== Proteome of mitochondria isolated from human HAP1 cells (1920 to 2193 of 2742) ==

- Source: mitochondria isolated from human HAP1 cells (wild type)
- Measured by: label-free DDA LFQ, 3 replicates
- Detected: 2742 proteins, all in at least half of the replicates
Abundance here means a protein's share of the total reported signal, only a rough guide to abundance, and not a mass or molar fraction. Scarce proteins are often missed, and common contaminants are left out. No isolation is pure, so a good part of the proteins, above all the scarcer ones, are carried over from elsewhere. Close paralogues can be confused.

1920. RNH1 | 39 ppm, known location: cytoplasm and nucleus
1921. PDAP1 | 39 ppm
1922. HLA-C | 39 ppm, known location: cell membrane and endoplasmic reticulum
1923. EML4 | 39 ppm, known location: cytoplasm and cytoskeleton
1924. CDH6 | 39 ppm, known location: cell membrane
1925. RSPRY1 | 39 ppm, known location: secreted
1926. PACSIN2 | 39 ppm, known location: cytoplasm and cytoskeleton
1927. LAMP2 | 39 ppm, known location: lysosome and endosome membrane
1928. PALM | 39 ppm, known location: cell membrane and cell projection
1929. ITGA4 | 39 ppm, known location: membrane
1930. RFT1 | 39 ppm, known location: endoplasmic reticulum
1931. BRIX1 | 39 ppm, known location: nucleus and nucleolus
1932. TAP1 | 39 ppm, known location: endoplasmic reticulum
1933. METTL8 | 38 ppm, known location: mitochondrion
1934. SLC25A25 | 38 ppm, known location: mitochondrion
1935. TRUB1 | 38 ppm, known location: nucleus and cytoplasm
1936. ATP9A | 38 ppm, known location: early endosome membrane and recycling endosome membrane
1937. ERCC6L | 38 ppm, known location: chromosome and centromere
1938. EPHX1 | 38 ppm, known location: microsome membrane and endoplasmic reticulum
1939. HMMR | 38 ppm, known location: cell surface and cytoplasm
1940. PIPSL | 38 ppm, known location: cytoplasm
1941. PRR11 | 38 ppm, known location: cytoplasm and nucleus
1942. TMEM222 | 38 ppm, known location: membrane and cell projection
1943. STX5 | 38 ppm, known location: endoplasmic reticulum and Golgi
1944. STX18 | 38 ppm, known location: endoplasmic reticulum and Golgi
1945. TM9SF3 | 38 ppm, known location: membrane
1946. PSMC5 | 38 ppm, known location: cytoplasm and nucleus
1947. PRELID3B | 38 ppm
1948. VPS29 | 38 ppm, known location: cytoplasm and membrane
1949. SMARCA1 | 38 ppm, known location: nucleus and chromosome
1950. NDUFAF6 | 38 ppm, known location: mitochondrion and cytoplasm
1951. FXR2 | 38 ppm, known location: cytoplasm and cytoplasmic ribonucleoprotein granule
1952. BET1 | 38 ppm, known location: endoplasmic reticulum and Golgi
1953. SNRNP200 | 38 ppm, known location: nucleus
1954. POGLUT1 | 38 ppm, known location: endoplasmic reticulum
1955. MSH6 | 38 ppm, known location: nucleus and chromosome
1956. EIF4G2 | 38 ppm
1957. LRRC40 | 38 ppm
1958. IDH1 | 38 ppm, known location: cytoplasm and cytosol
1959. TYSND1 | 37 ppm, known location: peroxisome
1960. RCN3 | 37 ppm, known location: endoplasmic reticulum
1961. RAB22A | 37 ppm, known location: endosome membrane and cell membrane
1962. DNLZ | 37 ppm, known location: mitochondrion
1963. VTI1B | 37 ppm, known location: early endosome membrane and late endosome membrane
1964. ADSL | 37 ppm
1965. MAP1S | 37 ppm, known location: nucleus and cytoplasm
1966. DDX49 | 37 ppm, known location: nucleus and nucleolus
1967. DHRS1 | 37 ppm, known location: endoplasmic reticulum
1968. NPC1 | 37 ppm, known location: late endosome membrane and lysosome
1969. POU2F1 | 37 ppm, known location: nucleus
1970. ARL2 | 37 ppm, known location: mitochondrion and cytoplasm
1971. SLC39A6 | 37 ppm, known location: cell membrane and cell projection
1972. QKI | 37 ppm, known location: nucleus and cytoplasm
1973. MTOR | 37 ppm, known location: lysosome and endoplasmic reticulum
1974. BOP1 | 36 ppm, known location: nucleus and nucleolus
1975. NUP62 | 36 ppm, known location: nucleus and nuclear pore complex
1976. CAMK2D | 36 ppm, known location: cell membrane and sarcolemma
1977. MAP2K1 | 36 ppm, known location: cytoplasm and cytoskeleton
1978. EPB41L5 | 36 ppm, known location: cytoplasm and cell junction
1979. BLM | 36 ppm, known location: nucleus
1980. PTRHD1 | 36 ppm
1981. ABCF1 | 36 ppm, known location: cytoplasm and nucleus
1982. RECQL | 36 ppm, known location: nucleus
1983. SNRPD2 | 36 ppm, known location: cytoplasm and cytosol
1984. PFKM | 36 ppm, known location: cytoplasm
1985. RAB3A | 36 ppm, known location: cytoplasm and cytosol
1986. UGDH | 36 ppm
1987. MACF1 | 36 ppm, known location: cytoplasm and cytoskeleton
1988. CLCC1 | 36 ppm, known location: endoplasmic reticulum
1989. ACOT7 | 36 ppm, known location: cytoplasm and cytosol
1990. SRPK1 | 36 ppm, known location: cytoplasm and nucleus
1991. PEX19 | 36 ppm, known location: cytoplasm and peroxisome
1992. PSMD12 | 36 ppm
1993. DNAJB12 | 36 ppm, known location: endoplasmic reticulum and nucleus
1994. PSEN1 | 36 ppm, known location: endoplasmic reticulum and Golgi
1995. KIF14 | 36 ppm, known location: nucleus and cytoplasm
1996. SEC23B | 36 ppm, known location: cytoplasmic vesicle and copii-coated vesicle membrane
1997. NLRX1 | 36 ppm, known location: mitochondrion
1998. PSMD8 | 36 ppm
1999. CRMP1 | 36 ppm, known location: cytoplasm and cytoskeleton
2000. CTPS2 | 36 ppm
2001. LRRC8D | 36 ppm, known location: cell membrane and endoplasmic reticulum
2002. PDCD11 | 36 ppm, known location: nucleus and nucleolus
2003. EIF3M | 35 ppm, known location: cytoplasm
2004. CCNY | 35 ppm, known location: cell membrane and nucleus
2005. BCCIP | 35 ppm, known location: nucleus and cytoplasm
2006. PI4K2A | 35 ppm, known location: Golgi and membrane raft
2007. SNRPA | 35 ppm, known location: nucleus
2008. COPS5 | 35 ppm, known location: cytoplasm and cytosol
2009. FAM98B | 35 ppm, known location: nucleus and cytoplasm
2010. LPCAT3 | 35 ppm, known location: endoplasmic reticulum
2011. LUC7L2 | 35 ppm, known location: nucleus and nucleoplasm
2012. DNAJC2 | 35 ppm, known location: nucleus and cytoplasm
2013. RBFA | 35 ppm, known location: mitochondrion
2014. FTH1 | 35 ppm, known location: cytoplasm and lysosome
2015. MYCBP | 35 ppm, known location: cytoplasm and nucleus
2016. RETREG2 | 35 ppm, known location: endoplasmic reticulum
2017. TMED7 | 35 ppm, known location: endoplasmic reticulum and Golgi
2018. PSMC4 | 35 ppm, known location: cytoplasm and nucleus
2019. ENAH | 35 ppm, known location: cytoplasm and cytoskeleton
2020. ABCA3 | 35 ppm, known location: endosome and multivesicular body membrane
2021. NAA10 | 35 ppm, known location: cytoplasm and nucleus
2022. RBM39 | 35 ppm, known location: nucleus
2023. STUB1 | 35 ppm, known location: cytoplasm and nucleus
2024. PYURF | 35 ppm, known location: mitochondrion
2025. NOP56 | 35 ppm, known location: nucleus and nucleolus
2026. PSMA6 | 35 ppm, known location: cytoplasm and nucleus
2027. AP2S1 | 35 ppm, known location: cell membrane and membrane
2028. WDR12 | 34 ppm, known location: nucleus and nucleolus
2029. COX10 | 34 ppm, known location: mitochondrion
2030. TOP1MT | 34 ppm, known location: mitochondrion
2031. CD2AP | 34 ppm, known location: cytoplasm and cytoskeleton
2032. YBEY | 34 ppm, known location: nucleus
2033. RAVER1 | 34 ppm, known location: nucleus and cytoplasm
2034. ATP2C1 | 34 ppm, known location: Golgi
2035. ARPC1B | 34 ppm, known location: cytoplasm and cytoskeleton
2036. NT5DC3 | 34 ppm
2037. LIN7A | 34 ppm, known location: cell membrane and basolateral cell membrane
2038. STX2 | 34 ppm, known location: membrane
2039. NUP88 | 34 ppm, known location: nucleus and nuclear pore complex
2040. KYAT3 | 34 ppm
2041. KIAA1191 | 34 ppm, known location: cytoplasm
2042. PUM3 | 34 ppm, known location: nucleus and nucleolus
2043. U2AF1/U2AF1L4 | 34 ppm, known location: nucleus
2044. AP2A2 | 34 ppm, known location: cell membrane and membrane
2045. PPP2R2A | 34 ppm
2046. HGFAC | 34 ppm, known location: secreted
2047. PIGK | 34 ppm, known location: endoplasmic reticulum
2048. LEMD2 | 33 ppm, known location: nucleus and cytoplasm
2049. PFDN4 | 33 ppm, known location: nucleus and cytoplasm
2050. HCFC1 | 33 ppm, known location: cytoplasm and nucleus
2051. TTLL12 | 33 ppm, known location: cytoplasm and midbody
2052. PEX13 | 33 ppm, known location: peroxisome
2053. HAT1 | 33 ppm, known location: nucleus and mitochondrion
2054. CUL1 | 33 ppm
2055. SNRPA1 | 33 ppm, known location: nucleus
2056. EDC3 | 33 ppm, known location: cytoplasm and p-body
2057. WARS1 | 33 ppm, known location: cytoplasm
2058. HNRNPUL2 | 33 ppm, known location: nucleus
2059. SRP54 | 33 ppm, known location: nucleus and cytoplasm
2060. TOMM34 | 33 ppm, known location: cytoplasm and mitochondrion
2061. TUBGCP2 | 33 ppm, known location: cytoplasm and cytoskeleton
2062. ERVK-24/ERVK-8/ERVK-6/… | 33 ppm, known location: cell membrane
2063. CSTB | 33 ppm, known location: cytoplasm and nucleus
2064. COL6A1 | 33 ppm, known location: secreted and extracellular space
2065. CLTA | 33 ppm, known location: cytoplasmic vesicle membrane and membrane
2066. COPB2 | 32 ppm, known location: cytoplasm and cytosol
2067. CUL3 | 32 ppm, known location: nucleus and Golgi
2068. VRK2 | 32 ppm, known location: cytoplasm and endoplasmic reticulum
2069. STXBP3 | 32 ppm, known location: cytoplasm and cytosol
2070. EDEM3 | 32 ppm, known location: endoplasmic reticulum
2071. ARID3B | 32 ppm, known location: nucleus
2072. TMEM161A | 32 ppm, known location: membrane
2073. CIT | 32 ppm, known location: cytoplasm
2074. LPGAT1 | 32 ppm, known location: endoplasmic reticulum
2075. PABPN1 | 32 ppm, known location: nucleus and cytoplasm
2076. ITGB6 | 32 ppm, known location: cell membrane and cell junction
2077. COPG1 | 32 ppm, known location: cytoplasm and Golgi
2078. AP1M1 | 32 ppm, known location: Golgi and cytoplasmic vesicle
2079. MYBBP1A | 32 ppm, known location: cytoplasm and nucleus
2080. GFPT1 | 32 ppm
2081. DYNC1LI2 | 32 ppm, known location: cytoplasm and cytoskeleton
2082. PDZD8 | 32 ppm, known location: endoplasmic reticulum
2083. WFS1 | 32 ppm, known location: endoplasmic reticulum and cytoplasmic vesicle
2084. SLMAP | 32 ppm, known location: cell membrane and sarcolemma
2085. ATAD2 | 32 ppm, known location: nucleus
2086. PDK1 | 31 ppm, known location: mitochondrion
2087. FTSJ3 | 31 ppm, known location: nucleus and nucleolus
2088. PDGFRA | 31 ppm, known location: cell membrane and cell projection
2089. CBX5 | 31 ppm, known location: nucleus and chromosome
2090. NCAPG2 | 31 ppm, known location: nucleus
2091. GNB4 | 31 ppm
2092. HYPK | 31 ppm, known location: nucleus and cytoplasm
2093. DNAJB1 | 31 ppm, known location: cytoplasm and nucleus
2094. PDS5A | 31 ppm, known location: nucleus
2095. PRSS12 | 31 ppm, known location: secreted
2096. VPS26A | 31 ppm, known location: cytoplasm and endosome membrane
2097. HSCB | 31 ppm, known location: cytoplasm and mitochondrion
2098. MTERF4 | 31 ppm, known location: mitochondrion
2099. ABCD1 | 31 ppm, known location: peroxisome and mitochondrion
2100. FIP1L1 | 31 ppm
2101. CAPNS1 | 31 ppm, known location: cytoplasm and cell membrane
2102. PTGR3 | 31 ppm, known location: peroxisome
2103. PICALM | 31 ppm, known location: cell membrane and membrane
2104. CLUH | 31 ppm, known location: cytoplasm and cytoplasmic granule
2105. GLRX3 | 31 ppm, known location: cytoplasm and cytosol
2106. TRIT1 | 31 ppm, known location: mitochondrion and cytoplasm
2107. TSPO | 31 ppm, known location: mitochondrion
2108. RAB2B | 31 ppm, known location: cell membrane and endoplasmic reticulum
2109. RFC2 | 31 ppm, known location: nucleus
2110. ACAD10 | 31 ppm
2111. DDX42 | 31 ppm, known location: cytoplasm and nucleus
2112. EHD4 | 31 ppm, known location: early endosome membrane and recycling endosome membrane
2113. SMNDC1 | 31 ppm, known location: nucleus and cajal body
2114. WDR77 | 30 ppm, known location: nucleus and cytoplasm
2115. ACSF3 | 30 ppm, known location: mitochondrion
2116. APEH | 30 ppm, known location: cytoplasm
2117. CTSL | 30 ppm, known location: lysosome and apical cell membrane
2118. SRM | 30 ppm
2119. LARP4 | 30 ppm, known location: cytoplasm and stress granule
2120. ARCN1 | 30 ppm, known location: cytoplasm and Golgi
2121. MCM4 | 30 ppm, known location: nucleus and chromosome
2122. CDC42SE2 | 30 ppm, known location: cytoplasm and cytoskeleton
2123. TPP2 | 30 ppm, known location: cytoplasm and nucleus
2124. U2SURP | 30 ppm, known location: nucleus
2125. SNW1 | 30 ppm, known location: nucleus
2126. FASTKD3 | 30 ppm, known location: mitochondrion
2127. AURKB | 30 ppm, known location: nucleus and chromosome
2128. C19orf25 | 30 ppm
2129. CNN3 | 30 ppm
2130. ACO1 | 30 ppm, known location: cytoplasm and cytosol
2131. GOSR2 | 30 ppm, known location: Golgi and endoplasmic reticulum
2132. SORT1 | 30 ppm, known location: Golgi and endosome membrane
2133. CEMIP2 | 29 ppm, known location: cell membrane
2134. USP33 | 29 ppm, known location: cytoplasm and perinuclear region
2135. RAB5B | 29 ppm, known location: cell membrane and early endosome membrane
2136. CARS1 | 29 ppm, known location: cytoplasm
2137. GLOD4 | 29 ppm, known location: mitochondrion
2138. SMARCE1 | 29 ppm, known location: nucleus
2139. TRIP12 | 29 ppm, known location: nucleus and nucleoplasm
2140. LACTB2 | 29 ppm, known location: mitochondrion
2141. EPHA4 | 29 ppm, known location: cell membrane and cell projection
2142. DHRS7B | 29 ppm, known location: endoplasmic reticulum
2143. CHAF1A | 29 ppm, known location: nucleus
2144. NUDT5 | 29 ppm, known location: nucleus
2145. MACO1 | 29 ppm, known location: nucleus and cell projection
2146. NIPSNAP3A | 29 ppm, known location: cytoplasm and cytosol
2147. UBTD2/UBTD1 | 29 ppm, known location: cytoplasm
2148. PYGB | 29 ppm
2149. CAPZA2 | 29 ppm
2150. NUP85 | 29 ppm, known location: nucleus and nuclear pore complex
2151. SPARC | 29 ppm, known location: secreted and extracellular space
2152. PLAAT3 | 29 ppm, known location: cell membrane and cytoplasm
2153. VPS13A | 29 ppm, known location: mitochondrion and endoplasmic reticulum
2154. BAG6 | 29 ppm, known location: cytoplasm and cytosol
2155. MAP4K4 | 29 ppm, known location: cytoplasm
2156. C15orf40 | 29 ppm
2157. MTRF1L | 29 ppm, known location: mitochondrion
2158. SBDS | 29 ppm, known location: cytoplasm and nucleus
2159. MYO1B | 29 ppm
2160. GPAM | 29 ppm, known location: mitochondrion
2161. SEPTIN10 | 29 ppm, known location: cytoplasm and cytoskeleton
2162. XXYLT1 | 29 ppm, known location: endoplasmic reticulum
2163. TPX2 | 29 ppm, known location: nucleus and cytoplasm
2164. FUBP3 | 29 ppm, known location: nucleus
2165. SUGT1 | 28 ppm, known location: cytoplasm and nucleus
2166. HMOX1 | 28 ppm, known location: endoplasmic reticulum
2167. GATAD2A | 28 ppm, known location: nucleus and chromosome
2168. STX3 | 28 ppm, known location: apical cell membrane and nucleus
2169. PET117 | 28 ppm, known location: mitochondrion
2170. NUP37 | 28 ppm, known location: chromosome and centromere
2171. DPP7 | 28 ppm, known location: lysosome and cytoplasmic vesicle
2172. ATL1 | 28 ppm, known location: endoplasmic reticulum and Golgi
2173. CTTN | 28 ppm, known location: cytoplasm and cytoskeleton
2174. NPM3 | 28 ppm, known location: nucleus and nucleolus
2175. DPPA4 | 28 ppm, known location: nucleus
2176. GDI1 | 28 ppm, known location: cytoplasm and Golgi
2177. RB1 | 28 ppm, known location: nucleus and cytoplasm
2178. NIFK | 28 ppm, known location: nucleus and nucleolus
2179. EIF2AK2 | 28 ppm, known location: cytoplasm and nucleus
2180. KIF11 | 28 ppm, known location: cytoplasm and cytoskeleton
2181. RABL3 | 28 ppm
2182. CSRP2 | 28 ppm, known location: nucleus
2183. TRIP6 | 28 ppm, known location: cytoplasm and cytoskeleton
2184. KRT8 | 28 ppm, known location: cytoplasm and nucleus
2185. MYO5A | 28 ppm
2186. DNAJC1 | 28 ppm, known location: endoplasmic reticulum and nucleus
2187. RAE1 | 28 ppm, known location: cytoplasm and nucleus
2188. DDX19A/DDX19B | 28 ppm, known location: cytoplasm and nucleus
2189. PSMB7 | 28 ppm, known location: cytoplasm and nucleus
2190. MTRF1 | 28 ppm, known location: mitochondrion
2191. LAPTM4B | 28 ppm, known location: endomembrane system and late endosome membrane
2192. PSMC1 | 28 ppm, known location: cytoplasm and nucleus
2193. DKC1 | 28 ppm, known location: nucleus and nucleolus